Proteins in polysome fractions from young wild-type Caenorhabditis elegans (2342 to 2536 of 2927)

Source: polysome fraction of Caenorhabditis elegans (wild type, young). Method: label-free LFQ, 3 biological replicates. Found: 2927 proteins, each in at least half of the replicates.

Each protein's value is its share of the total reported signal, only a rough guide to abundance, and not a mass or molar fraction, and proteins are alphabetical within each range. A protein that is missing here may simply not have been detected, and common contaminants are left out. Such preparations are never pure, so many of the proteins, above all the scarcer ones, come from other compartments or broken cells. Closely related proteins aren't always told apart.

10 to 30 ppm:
• medium-chain acyl-CoA dehydrogenase (acdh-8)
• Protein argonaute (alg-1)
• Alpha-1,2-mannosyltransferase algn-9 (algn-9)
• Calponin-homology (CH) domain-containing protein (aspm-1)
• Glycosyl hydrolase family 13 catalytic domain-containing protein (atgp-2)
• Protein bicaudal D homolog (bicd-1)
• Lipoprotein (C01G6.3)
• NUFIP1 domain-containing protein (C10G8.8)
• PH domain-containing protein (C26B9.1)
• Thioredoxin-related transmembrane protein 2 homolog (C35D10.10)
• Uncharacterized protein C45G9.9 (C45G9.9)
• DUF19 domain-containing protein (C46C2.5)
• Large subunit GTPase 1 homolog (C53H9.2)
• Protein cab-1 (cab-1)
• Protein CASC3 (casc-3)
• PLD phosphodiesterase domain-containing protein (CELE_E04F6.4)
• Periplasmic protein (CELE_E04F6.9)
• DUF4091 domain-containing protein (CELE_F31E8.5)
• RIIa domain-containing protein (CELE_F39H12.3)
• Uncharacterized protein (CELE_F40A3.6)
• N-terminal methionine N(alpha)-acetyltransferase NatE (CELE_F40F4.7)
• RING-type E3 ubiquitin transferase (CELE_H05L14.2)
• Non-lysosomal glucosylceramidase (CELE_R08F11.1)
• Major sperm protein (CELE_R10E9.2)
• F-box associated domain-containing protein (CELE_T05F1.2)
• Ubiquitin carboxyl-terminal hydrolase (CELE_T05H10.1)
• Uncharacterized protein (CELE_W01F3.2)
• SCP domain-containing protein (CELE_Y105C5B.17)
• Activin_recp domain-containing protein (CELE_Y106G6D.8)
• Protein-tyrosine-phosphatase (CELE_Y113G7C.1)
• RNA exonuclease 4 (CELE_Y17G7B.12)
• Myeloid leukemia factor (CELE_Y17G7B.17)
• Xenotropic and polytropic retrovirus receptor 1 homolog (CELE_Y39A1A.22)
• EGF-like domain-containing protein (CELE_Y51F10.3)
• Protein YIPF (CELE_Y53C12A.3)
• Glycoprotein (CELE_Y65A5A.2)
• Phosphorylase b kinase regulatory subunit (CELE_Y67D8A.2)
• Chitin synthase chs-1 (chs-1)
• Protein phosphatase 2B regulatory subunit cnb-1 (cnb-1)
• Flap endonuclease 1 (crn-1)
• Rac GTPase-activating protein 1 (cyk-4)
• DNA polymerase alpha subunit B (div-1)
• DyNactin Complex component (dnc-3)
• Enoyl-CoA hydratase domain-containing protein 3, mitochondrial (ech-2)
• Enoyl-CoA hydratase, mitochondrial (ech-5)
• Eukaryotic translation initiation factor 4C (eif-1.a)
• Abnormal embryogenesis protein 30 (emb-30)
• Collagen alpha-1(IV) chain (emb-9)
• Equilibrative nucleoside transporter 3 (ent-2)
• UPF0587 protein F46B6.12 (F46B6.12)
• RRP15-like protein (F53E10.6)
• fatty acid amide hydrolase (faah-2)
• Dimethylaniline monooxygenase (fmo-1)
• K Homology domain-containing protein (fubl-1)
• Trehalose-phosphatase (gob-1)
• Glutathione S-transferase P 10 (gst-10)
• Zinc metalloproteinase nas-34 (hch-1)
• Mitochondrial thiamine pyrophosphate carrier (hpo-12)
• Remorin_C domain-containing protein (hpo-32)
• KAP NTPase domain-containing protein (kdin-1)
• Kinesin-like protein (klp-18)
• VWFA domain-containing protein (kola-1)
• Beta-lactamase-related domain-containing protein (lact-3)
• Leucine carboxyl methyltransferase 1 (lcmt-1)
• DREV methyltransferase (metl-9)
• ABC-type glutathione-S-conjugate transporter (mrp-2)
• Small ribosomal subunit protein mS23 (mrps-23)
• Mitochondrial Ribosomal Protein, Small (mrps-28)
• Mitochondrial fission process protein 1 (mtp-18)
• Nucleoporin p58/p45 (npp-4)
• UDP-N-acetylglucosamine/UDP-N-acetylgalactosamine transporter nstp-4 (nstp-4)
• Oxysterol-binding protein (obr-4)
• Integrin-linked protein kinase homolog pat-4 (pat-4)
• Protein PAT1 homolog 1 (patr-1)
• Peptide transporter family 1 (pept-1)
• Probable prefoldin subunit 6 (pfd-6)
• Phosphatidylinositol-4,5-bisphosphate 4-phosphatase (pipp-4p)
• SMP-30/Gluconolactonase/LRE-like region domain-containing protein (poml-3)
• Palmitoyl-protein thioesterase 1 (ppt-1)
• Prion-like-(Q/N-rich)-domain-bearing protein (pqn-53)
• Thioredoxin domain-containing protein (prdx-6)
• DNA primase small subunit (pri-1)
• Serine/threonine-protein kinase PRP4 homolog (prpf-4)
• PUM-HD domain-containing protein (puf-3)
• RRM domain-containing protein (rnp-5)
• U1 small nuclear ribonucleoprotein 70 kDa (rnp-7)
• Exocyst complex component 5 (sec-10)
• Pre-mRNA-splicing factor SLU7 (sluh-7)
• Smu-1 suppressor of mec-8 and unc-52 protein (smu-1)
• Stromal interaction molecule 1 (stim-1)
• Uncharacterized protein T19C3.4 (T19C3.4)
• Pre-rRNA-processing protein TSR1 homolog (tag-151)
• Transmembrane protein 65 (tag-321)
• TBC1 domain family member 15 (tbc-14)
• WD_REPEATS_REGION domain-containing protein (thoc-3)
• Tetraspanin (tsp-9)
• Cns1/TTC4 wheel domain-containing protein (ttc-4)
• Ubiquitin-conjugating enzyme E2 G2 (ubc-14)
• E3 ubiquitin-protein ligase UBR5 (ubr-5)
• Endophilin-A homolog (unc-57)
• Vacuolar protein sorting-associated protein 28 homolog (vps-28)
• 5-3 exoribonuclease 1 (xrn-1)
• YKT6 (Yeast v-SNARE) homolog (ykt-6)
• Uncharacterized protein ZK1073.1 (ZK1073.1)
• Translation initiation factor eIF2B subunit alpha (ZK1098.4)
• Uncharacterized protein ZK512.7 (ZK512.7)
• Zyxin (zyx-1)

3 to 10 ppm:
• Protein BFR2 (aatf-1)
• GDP-Man:Man(3)GlcNAc(2)-PP-Dol alpha-1,2-mannosyltransferase (algn-11)
• Succinate-semialdehyde dehydrogenase, mitochondrial (alh-7)
• Arrestin C-terminal-like domain-containing protein (arrd-14)
• Bromodomain-containing protein bet-1 (bet-1)
• CUB-like domain-containing protein (C29F3.7)
• Cystatin domain-containing protein (C39B5.5)
• Transmembrane protein 199 (CELE_F09E5.11)
• Variable outer membrane protein (CELE_F10C1.3)
• Major facilitator superfamily (MFS) profile domain-containing protein (CELE_F17C11.12)
• Integrator complex subunit 1 R4 domain-containing protein (CELE_F32H2.10)
• PH domain-containing protein (CELE_F42C5.9)
• E2F-associated phosphoprotein (CELE_F48E8.2)
• Protein kinase domain-containing protein (CELE_F52B5.2)
• Glutaminyl-peptide cyclotransferase (CELE_H27A22.1)
• Seryl-tRNA synthetase (CELE_K03B4.1)
• Methyltransf_11 domain-containing protein (CELE_K04A8.1)
• DUF389 domain membrane protein (CELE_K06A5.2)
• Uncharacterized protein (CELE_R04D3.2)
• DUF5683 domain-containing protein (CELE_R144.11)
• Aminotransferase class I/classII large domain-containing protein (CELE_T04F3.1)
• Small integral membrane protein 26 (CELE_T09A5.15)
• Fungal lipase-type domain-containing protein (CELE_T21H3.1)
• Thioredoxin domain-containing protein (CELE_W01B11.6)
• Mitochondrial cytochrome c oxidase subunit VIc/VIIs domain-containing protein (CELE_Y111B2A.2)
• DUF659 domain-containing protein (CELE_Y14H12B.1)
• rRNA methyltransferase 1, mitochondrial (CELE_Y45F3A.9)
• SCP domain-containing protein (CELE_Y54G2A.15)
• Ras modification protein ERF4 (CELE_Y57G11C.33)
• Probable endochitinase (cht-1)
• Coronin-like protein cor-1 (cor-1)
• Ubiquitin carboxyl-terminal hydrolase cyk-3 (cyk-3)
• Pre-mRNA-splicing factor ATP-dependent RNA helicase ddx-15 (ddx-15)
• P-granule-associated protein deps-1 (deps-1)
• Palmitoyltransferase (dhhc-8)
• Brix domain-containing protein F44G4.1 (F44G4.1)
• Farnesyl pyrophosphate synthase (fdps-1)
• Protein phosphatase fem-2 (fem-2)
• Probable N-acetylgalactosaminyltransferase 9 (gly-9)
• Ground-like domain-containing protein (grd-3)
• Host cell factor homolog hcf-1 (hcf-1)
• beta-N-acetylhexosaminidase (hex-3)
• Histone H1.2 (hil-2)
• Target of rapamycin homolog (let-363)
• LIM zinc-binding domain-containing protein (lim-9)
• Lipase (lipl-7)
• LysM domain-containing protein (lmd-1)
• U6 snRNA-associated Sm-like protein LSm3 (lsm-3)
• Luc7-like protein 3 (luc-7l3)
• MO25-like protein 2 (mop-25.2)
• 39S ribosomal protein L55, mitochondrial (mrpl-55)
• Nose resistant to fluoxetine protein 6 (nrf-6)
• CCR4-NOT transcription complex subunit 4 (ntl-4)
• Probable complex I intermediate-associated protein 30, mitochondrial (nuaf-1)
• Probable multifunctional protein ADE2 (paic-1)
• Probable prefoldin subunit 4 (pfd-4)
• Phosphatidylinositol glycan, class T (pigt-1)
• PAX-interacting protein 1 (pis-1)
• Phosphate transporter (pitr-1)
• Phosphoinositide phospholipase C (plc-4)
• Serine/threonine-protein phosphatase 5 (pph-5)
• Protein SDA1 homolog (pro-3)
• PUM-HD domain-containing protein (puf-11)
• Ras-related protein Rab-35 (rab-35)
• E3 ubiquitin-protein ligase RBBP6 (rbpl-1)
• RNA polymerase I associated factor, A49-like protein (rpoa-49)
• RNA helicase (sacy-1)
• CTD small phosphatase-like protein 1 (scpl-1)
• Helicase SKI2W (skih-2)
• Serine/threonine-protein kinase smg-1 (smg-1)
• Expressed conserved protein (spsp-1)
• Tyrosine protein-kinase src-1 (src-1)
• SMP-LTD domain-containing protein (tex-2)
• CUE domain-containing protein (tli-1)
• Troponin I 4 (tni-4)
• TPR_REGION domain-containing protein (ttc-17)
• Ubiquitin-conjugating enzyme E2 J2 (ubc-26)
• Ubiquitin fusion degradation protein 1 homolog (ufd-1)
• glucuronosyltransferase (ugt-39)
• Putative UDP-glucuronosyltransferase ugt-48 (ugt-48)
• tRNA endonuclease vms-1 (vms-1)
• Charged multivesicular body protein 6 (vps-20)
• Guided entry of tail-anchored proteins factor 1 (wrb-1)
• Probable urocanate hydratase (Y51H4A.7)
• Candidate secreted effector protein (y62h9a.3)
• DOMON domain-containing protein Y73F4A.1 (Y73F4A.1)
• Zinc finger protein zfp-1 (zfp-1)
• Peptidase metallopeptidase domain-containing protein (zmp-4)